# Morc3, MORC family CW-type zinc finger 3 in Rattus norvegicus

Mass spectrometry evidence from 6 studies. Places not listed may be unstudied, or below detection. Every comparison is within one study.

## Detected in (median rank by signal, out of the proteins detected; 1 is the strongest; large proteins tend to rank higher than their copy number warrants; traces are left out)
heart primordium	#2100 of 7200 (1 study)
bone marrow mesenchymal stromal cells	#2300 of 7300 (1 study)
primitive heart tube	#2800 of 7100 (1 study)
INS-1E cells	#5000 of 10000 (1 study)
NR8383 cells	#4000 of 6000 (1 study)

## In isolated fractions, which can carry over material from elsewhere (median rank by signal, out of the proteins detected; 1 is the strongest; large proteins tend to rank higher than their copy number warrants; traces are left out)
INS-1E cells, nucleus	#2000 of 9300 (1 study)

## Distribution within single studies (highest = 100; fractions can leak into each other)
fractions of INS-1E cells: nucleus 100, membranes 36, whole 19, cytoplasm 7

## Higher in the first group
7-day myotubes vs undifferentiated myoblasts, in membrane-enriched fraction of rat L6 myoblast cell line differentiated into myotubes: 1.4-fold (n=3)

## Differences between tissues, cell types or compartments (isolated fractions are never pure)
cytoplasm vs total lysate, in Rattus norvegicus INS-1E cells: 3.3-fold lower (n=3)
membrane fraction vs total lysate, in Rattus norvegicus INS-1E cells: 1.5-fold higher (n=3)
nucleus vs total lysate, in Rattus norvegicus INS-1E cells: 5-fold higher (n=3)

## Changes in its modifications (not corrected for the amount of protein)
S238 phosphorylation (D4A552): hyperosmotic stress vs untreated, in differentiated rat L6 myotubes: 6-fold higher (n=3)
S242 phosphorylation (D4A552): hyperosmotic stress vs untreated, in differentiated rat L6 myotubes: 6-fold higher (n=3)
S300 phosphorylation (D4A552): aripiprazole vs untreated, in differentiated rat L6 myotubes: 1.8-fold higher (n=4)